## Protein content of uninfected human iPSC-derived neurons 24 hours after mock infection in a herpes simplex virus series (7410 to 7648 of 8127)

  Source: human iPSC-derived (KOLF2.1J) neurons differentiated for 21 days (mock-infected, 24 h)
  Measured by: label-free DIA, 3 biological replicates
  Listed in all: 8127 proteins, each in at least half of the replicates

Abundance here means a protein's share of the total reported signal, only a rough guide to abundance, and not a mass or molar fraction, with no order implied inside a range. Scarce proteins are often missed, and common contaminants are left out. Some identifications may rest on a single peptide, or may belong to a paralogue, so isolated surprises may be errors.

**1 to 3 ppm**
ABCC10 (ATP-binding cassette sub-family C member 10); ADA (Adenosine deaminase); AMOTL2 (Angiomotin-like protein 2); ANKRD11 (Ankyrin repeat domain-containing protein 11); ANKRD13C (Ankyrin repeat domain-containing protein 13C); ANKRD49 (Ankyrin repeat domain-containing protein 49); ARHGEF10 (Rho guanine nucleotide exchange factor 10); ARID4A (AT-rich interactive domain-containing protein 4A); ARMCX4 (Armadillo repeat-containing X-linked protein 4); ASDURF (ASNSD1 upstream open reading frame protein); ATAD2 (ATPase family AAA domain-containing protein 2); ATP1A2 (Sodium/potassium-transporting ATPase subunit alpha-2); ATP5MC2/ATP5MC1/ATP5MC3 (ATP synthase F(0) complex subunit C2, mitochondrial); ATXN7L2 (Ataxin-7-like protein 2); AZI2 (5-azacytidine-induced protein 2); B4GALT1 (Beta-1,4-galactosyltransferase 1); BAG3 (BAG family molecular chaperone regulator 3); BAIAP3 (BAI1-associated protein 3); BEND5 (BEN domain-containing protein 5).
BIN3 (Bridging integrator 3); BTRC (F-box/WD repeat-containing protein 1A); C17orf100 (Uncharacterized protein C17orf100); C1QL1 (C1q-related factor); C6orf120 (UPF0669 protein C6orf120); CACNB4 (Voltage-dependent L-type calcium channel subunit beta-4); CASC3 (Protein CASC3); CCDC186 (Coiled-coil domain-containing protein 186); CCDC28B (Coiled-coil domain-containing protein 28B); CCNB1 (G2/mitotic-specific cyclin-B1); CCNE1 (G1/S-specific cyclin-E1); CD99L2 (CD99 antigen-like protein 2); CDAN1 (Codanin-1); CDK18 (Cyclin-dependent kinase 18); CDKN1B (Cyclin-dependent kinase inhibitor 1B); CDS1 (Phosphatidate cytidylyltransferase 1); CEP131 (Centrosomal protein of 131 kDa); CEP290 (Centrosomal protein of 290 kDa); CEP78 (Centrosomal protein of 78 kDa).
CEP85L (Centrosomal protein of 85 kDa-like); CERS5 (Ceramide synthase 5); CHRD (Chordin); COP1 (E3 ubiquitin-protein ligase COP1); CRAMP1 (Protein cramped-like); CRIM1 (Cysteine-rich motor neuron 1 protein); CSGALNACT2 (Chondroitin sulfate N-acetylgalactosaminyltransferase 2); CUEDC2 (CUE domain-containing protein 2); CWC25 (Pre-mRNA-splicing factor CWC25 homolog); CWF19L2 (CWF19-like protein 2); CYP27C1 (Cytochrome P450 27C1); DALRD3 (DALR anticodon-binding domain-containing protein 3); DCAF10 (DDB1- and CUL4-associated factor 10); DGKB (Diacylglycerol kinase beta); DHX33 (ATP-dependent RNA helicase DHX33); DIPK1A (Divergent protein kinase domain 1A); DNAJB7 (DnaJ homolog subfamily B member 7); DOCK2 (Dedicator of cytokinesis protein 2); DPPA4 (Developmental pluripotency-associated protein 4).
DUSP10 (Dual specificity protein phosphatase 10); DYNLT2B (Dynein light chain Tctex-type protein 2B); ELMOD1 (ELMO domain-containing protein 1); ENPP1 (Ectonucleotide pyrophosphatase/phosphodiesterase family member 1); EOLA2/EOLA1 (Protein EOLA2); EPB41L4B (Band 4.1-like protein 4B); EPHA7 (Ephrin type-A receptor 7); FAM110A (Protein FAM110A); FGFR1/FGFR3/FGFR4/… (Fibroblast growth factor receptor 1); FOXO3 (Forkhead box protein O3); FOXP1 (Forkhead box protein P1); FOXRED2 (FAD-dependent oxidoreductase domain-containing protein 2); FXN (Frataxin, mitochondrial); GAB1 (GRB2-associated-binding protein 1); GABPB1 (GA-binding protein subunit beta-1); GAS6 (Growth arrest-specific protein 6); GFRA2 (GDNF family receptor alpha-2); GKAP1 (G kinase-anchoring protein 1); GON4L/YY1AP1 (GON-4-like protein).
GPATCH3 (G patch domain-containing protein 3); GPATCH4 (G patch domain-containing protein 4); GPRC5C (G-protein coupled receptor family C group 5 member C); GRM7 (Metabotropic glutamate receptor 7); H2AX (Histone H2AX); HAUS5 (HAUS augmin-like complex subunit 5); HAUS7 (HAUS augmin-like complex subunit 7); HEATR5A (HEAT repeat-containing protein 5A); HLA-C (HLA class I histocompatibility antigen, C alpha chain); HPS5 (BLOC-2 complex member HPS5); HSD11B2 (11-beta-hydroxysteroid dehydrogenase type 2); HSF1 (Heat shock factor protein 1); HSPG2 (Basement membrane-specific heparan sulfate proteoglycan core protein); IFT88 (Intraflagellar transport protein 88 homolog); ING3 (Inhibitor of growth protein 3); ING5 (Inhibitor of growth protein 5); INO80B (INO80 complex subunit B); INPP5B (Type II inositol 1,4,5-trisphosphate 5-phosphatase); IQGAP3 (Ras GTPase-activating-like protein IQGAP3).
IRS2 (Insulin receptor substrate 2); ITGB8 (Integrin beta-8); JAK1 (Tyrosine-protein kinase JAK1); JMJD1C (Probable JmjC domain-containing histone demethylation protein 2C); KCND1 (A-type voltage-gated potassium channel KCND1); KIFC3 (Kinesin-like protein KIFC3); KLHL20 (Kelch-like protein 20); KLHL35 (Kelch-like protein 35); KLHL36 (Kelch-like protein 36); LENG1 (Leukocyte receptor cluster member 1); LENG9 (Leukocyte receptor cluster member 9); LIAT1 (Protein LIAT1); LIMD1 (LIM domain-containing protein 1); LIN37 (Protein lin-37 homolog); LIN54 (Protein lin-54 homolog); LMCD1 (LIM and cysteine-rich domains protein 1); LMTK2 (Serine/threonine-protein kinase LMTK2); LOXL1 (Lysyl oxidase homolog 1); LPIN3 (Phosphatidate phosphatase LPIN3).
LRIF1 (Ligand-dependent nuclear receptor-interacting factor 1); LRRN1 (Leucine-rich repeat neuronal protein 1); LRRN3 (Leucine-rich repeat neuronal protein 3); LYPD1 (Ly6/PLAUR domain-containing protein 1); MAP3K13 (Mitogen-activated protein kinase kinase kinase 13); MED11 (Mediator of RNA polymerase II transcription subunit 11); MIER1 (Mesoderm induction early response protein 1); MLLT3 (Protein AF-9); MOSPD3 (Motile sperm domain-containing protein 3); MSANTD4 (Myb/SANT-like DNA-binding domain-containing protein 4); MTF2 (Metal-response element-binding transcription factor 2); MTG2 (Mitochondrial ribosome-associated GTPase 2); NBEAL1 (Neurobeachin-like protein 1); NCOA1 (Nuclear receptor coactivator 1); NCOA3 (Nuclear receptor coactivator 3); NEK4 (Serine/threonine-protein kinase Nek4); NMNAT2 (Nicotinamide/nicotinic acid mononucleotide adenylyltransferase 2); NOP53 (Ribosome biogenesis protein NOP53); NPRL2 (GATOR1 complex protein NPRL2).
NQO1 (NAD(P)H dehydrogenase [quinone] 1); NSD1 (Histone-lysine N-methyltransferase, H3 lysine-36 specific); NSMF (NMDA receptor synaptonuclear signaling and neuronal migration factor); NT5M (5'(3')-deoxyribonucleotidase, mitochondrial); NTNG1 (Netrin-G1); NUDT18 (8-oxo-dGDP phosphatase NUDT18); PABPC1L2A (Polyadenylate-binding protein 1-like 2); PCDHA9 (Protocadherin alpha-9); PCDHB10 (Protocadherin beta-10); PCDHGC4 (Protocadherin gamma-C4); PDP2 ([Pyruvate dehydrogenase [acetyl-transferring]]-phosphatase 2, mitochondrial); PHLPP2 (PH domain leucine-rich repeat-containing protein phosphatase 2); PIGW (Glucosaminyl-phosphatidylinositol-acyltransferase PIGW); PKD2 (Polycystin-2); PLEK (Pleckstrin); PNMA1 (Paraneoplastic antigen Ma1); PPP2R3B (Serine/threonine-protein phosphatase 2A regulatory subunit B'' subunit beta); PPP2R3C (Serine/threonine-protein phosphatase 2A regulatory subunit B'' subunit gamma); PRDM2 (PR domain zinc finger protein 2).
PREX2 (Phosphatidylinositol 3,4,5-trisphosphate-dependent Rac exchanger 2 protein); PRKRIP1 (PRKR-interacting protein 1); PSEN1 (Presenilin-1); PTPN6 (Tyrosine-protein phosphatase non-receptor type 6); PTPRZ1 (Receptor-type tyrosine-protein phosphatase zeta); PYGO2 (Pygopus homolog 2); QSER1 (Glutamine and serine-rich protein 1); RAB11FIP1 (Rab11 family-interacting protein 1); RAB27A (Ras-related protein Rab-27A); RBFOX1 (RNA binding protein fox-1 homolog 1); REEP3 (Receptor expression-enhancing protein 3); RHOF (Rho-related GTP-binding protein RhoF); RLF (Zinc finger protein Rlf); RNF146 (E3 ubiquitin-protein ligase RNF146); RNF185 (E3 ubiquitin-protein ligase RNF185); RRAGD (Ras-related GTP-binding protein D); RSRC1 (Serine/Arginine-related protein 53); RTTN (Rotatin); RUNX1T1/CBFA2T2 (Protein CBFA2T1).
RWDD2A (RWD domain-containing protein 2A); RXRG (Retinoic acid receptor RXR-gamma); RYBP (RING1 and YY1-binding protein); SAP30L (Histone deacetylase complex subunit SAP30L); SECISBP2 (Selenocysteine insertion sequence-binding protein 2); SEMA4A (Semaphorin-4A); SENP1 (Sentrin-specific protease 1); SENP2 (Sentrin-specific protease 2); SETD6 (N-lysine methyltransferase SETD6); SH3BP2 (SH3 domain-binding protein 2); SLC16A14 (Monocarboxylate transporter 14); SLC17A7 (Vesicular glutamate transporter 1); SLC25A35 (Solute carrier family 25 member 35); SLC29A3 (Equilibrative nucleoside transporter 3); SLC30A10 (Calcium/manganese antiporter SLC30A10); SLC4A2 (Anion exchange protein 2); SLC4A4 (Electrogenic sodium bicarbonate cotransporter 1); SMAP (Small acidic protein); SMC1B (Structural maintenance of chromosomes protein 1B).
SMIM10/SMIM10L2B/SMIM10L2A (Small integral membrane protein 10); SMIM7 (Small integral membrane protein 7); SNX16 (Sorting nexin-16); SNX33 (Sorting nexin-33); SOBP (Sine oculis-binding protein homolog); SORL1 (Sortilin-related receptor); ST3GAL2 (CMP-N-acetylneuraminate-beta-galactosamide-alpha-2,3-sialyltransferase 2); STXBP4 (Syntaxin-binding protein 4); SZT2 (KICSTOR complex protein SZT2); TADA3 (Transcriptional adapter 3); TANC1 (Protein TANC1); TBC1D12 (TBC1 domain family member 12); TCF12 (Transcription factor 12); TERF1 (Telomeric repeat-binding factor 1); TH (Tyrosine 3-monooxygenase); TIRAP (Toll/interleukin-1 receptor domain-containing adapter protein); TLCD3A (TLC domain-containing protein 3A); TMCC3 (Transmembrane and coiled-coil domain protein 3); TMEM14A (Transmembrane protein 14A).
TMEM240 (Transmembrane protein 240); TMEM39B (Transmembrane protein 39B); TMEM44 (Transmembrane protein 44); TMEM53 (Transmembrane protein 53); TMEM59L (Transmembrane protein 59-like); TMF1 (TATA element modulatory factor); TNC (Tenascin); TRAM1L1 (Translocating chain-associated membrane protein 1-like 1); TRIM37 (E3 ubiquitin-protein ligase TRIM37); TRMT10A (tRNA methyltransferase 10 homolog A); TSPAN6 (Tetraspanin-6); TUBGCP6 (Gamma-tubulin complex component 6); USP42 (Ubiquitin carboxyl-terminal hydrolase 42); XPA (DNA repair protein complementing XP-A cells); YPEL5 (Protein yippee-like 5); ZKSCAN8 (Zinc finger protein with KRAB and SCAN domains 8); ZNF131 (Zinc finger protein 131); ZNF146 (Zinc finger protein OZF); ZNF195 (Zinc finger protein 195).
ZNF280C (Zinc finger protein 280C); ZNF362 (Zinc finger protein 362); ZNF384 (Zinc finger protein 384); ZNF460 (Zinc finger protein 460); ZNF516 (Zinc finger protein 516); ZNF589 (Zinc finger protein 589); ZNF664 (Zinc finger protein 664); ZNF771 (Zinc finger protein 771); ZNF865 (Zinc finger protein 865); ZNHIT2 (Zinc finger HIT domain-containing protein 2); ZNRF2 (E3 ubiquitin-protein ligase ZNRF2).